**I79_006852 (6-phosphofructokinase), Cricetulus griseus [G3H8W5]**

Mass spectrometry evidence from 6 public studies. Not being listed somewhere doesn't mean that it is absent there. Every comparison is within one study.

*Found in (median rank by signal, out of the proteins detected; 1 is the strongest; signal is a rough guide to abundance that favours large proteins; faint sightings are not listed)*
CHO-K1 cells: rank 220 of 3700 (4 studies, 110 to 440)
CHO cells: rank 180 of 1100 (1 study)
CHO-K1GS cells: rank 620 of 4700 (1 study)

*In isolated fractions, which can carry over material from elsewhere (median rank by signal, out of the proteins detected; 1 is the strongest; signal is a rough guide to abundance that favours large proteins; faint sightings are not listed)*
CHO cells, subcellular fractions pooled: rank 430 of 4600 (1 study)

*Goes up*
CHO-K1 cells from 2 L bioreactor fed-batch cultivations | day 7 vs day 3 of fed-batch cultivation | 2.1× (n=3)